## PF3D7_1236600, P25-alpha family protein, putative in Plasmodium falciparum [Q8I557]

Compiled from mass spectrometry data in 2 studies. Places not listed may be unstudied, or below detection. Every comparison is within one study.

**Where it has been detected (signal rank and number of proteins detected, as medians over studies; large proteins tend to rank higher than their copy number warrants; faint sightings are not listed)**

  stage V gametocytes; no. 400 of 2300 (1 study)

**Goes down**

  DPL deletion vs wild type, day 6 [Plasmodium falciparum IGP2 gametocytes in cultured human red blood cells]: 2-fold (n=4)
  DPL deletion vs wild type, day 9 [Plasmodium falciparum IGP2 gametocytes in cultured human red blood cells]: 4.3-fold (n=4)
  DPL deletion vs wild type, day 12 [Plasmodium falciparum IGP2 gametocytes in cultured human red blood cells]: 2.9-fold (n=4)